# Caenorhabditis elegans C05D12.3 EGF-like domain-containing protein [Q6A4V9]

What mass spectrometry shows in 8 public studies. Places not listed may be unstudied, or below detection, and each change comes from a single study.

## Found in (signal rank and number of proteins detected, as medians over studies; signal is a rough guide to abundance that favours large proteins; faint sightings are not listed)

* young adult [no. 710 of 5400 (1 study)]
* intestine [no. 880 of 2100 (1 study)]
* whole animal [no. 2300 of 5500 (2 studies, 1600 to 3000)]
* whole body [no. 2500 of 5200 (2 studies, 2200 to 2800)]

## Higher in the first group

* urolithin A vs untreated, in whole wild-type Caenorhabditis elegans nematodes: 2.6x (n=3)

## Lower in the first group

* UV-B (60 mJ/cm2, 6 h) vs mock treatment, in whole L1 larvae of Caenorhabditis elegans (wild type N2): 2.1x (n=5)
* UV-B (60 mJ/cm2, 6 h) vs mock treatment, in whole L1 larvae of Caenorhabditis elegans lin-52(n771) mutants: 3.1x (n=5)
* ufd-3 mutant vs wild type, in whole Caenorhabditis elegans worms: 1.6x (n=3)
* adult day 12 vs adult day 2, both control RNAi, in whole adult Caenorhabditis elegans worms fed E. coli HT115: 2.3x (n=5)
* cisplatin (300 ug/ml, 6 h) vs untreated, in sek-1 mutants, in 1-day-old adult Caenorhabditis elegans sek-1 mutant worms: 1.4x (n=4)

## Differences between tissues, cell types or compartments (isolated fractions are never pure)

* gonad vs intestine, single-worm tissue, in Caenorhabditis elegans: quantified only in intestine, 1 worm (n=6)
* gonad vs intestine, in Caenorhabditis elegans: quantified only in intestine (n=3)